**Akkermansia muciniphila Mucin-associated surface protein (MASP) (Amuc_0866) [B2UQG4]**

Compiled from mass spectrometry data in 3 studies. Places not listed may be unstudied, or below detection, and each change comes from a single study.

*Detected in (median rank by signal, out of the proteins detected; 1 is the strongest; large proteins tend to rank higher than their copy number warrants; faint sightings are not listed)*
cultured cells — no. 270 of 1100 (2 studies, 45 to 500)

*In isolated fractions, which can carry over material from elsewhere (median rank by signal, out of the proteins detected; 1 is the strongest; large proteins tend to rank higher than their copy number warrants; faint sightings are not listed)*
cultured cells, EV-free supernatant — no. 74 of 1000 (1 study)

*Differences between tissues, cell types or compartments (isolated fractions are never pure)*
extracellular vesicles vs EV-free supernatant — secreted fractions of Akkermansia muciniphila culture medium — 40x lower (n=3)